== BT_2830, DNA-binding protein HU-beta, Bacteroides thetaiotaomicron [Q8A3X4] ==

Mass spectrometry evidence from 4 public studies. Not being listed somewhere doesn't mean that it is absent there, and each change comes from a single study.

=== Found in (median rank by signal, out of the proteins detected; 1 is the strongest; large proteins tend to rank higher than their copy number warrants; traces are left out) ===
- cultured cells [no. 20 of 1900 (4 studies, 6 to 260)]
- cultured cells (Bacteroides thetaiotaomicron with Agathobacter rectalis) [no. 150 of 2000 (1 study)]

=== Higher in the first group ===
- Bacteroides thetaiotaomicron VPI-5482 cultures in minimal medium; egg-white protein vs glucose as sole carbon source: 1.6× (n=3)
- Bacteroides thetaiotaomicron VPI-5482 cultures in minimal medium; mucin vs glucose as sole carbon source: 1.6× (n=3)
- Bacteroides thetaiotaomicron grown anaerobically in mGAM medium; co-culture with Agathobacter rectalis vs mono-culture: 1.6× (n=4)

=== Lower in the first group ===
- whole cells of Bacteroides thetaiotaomicron VPI-5482; ppGpp0 in rokA deletion vs rokA deletion alone: 1.5× (n=5)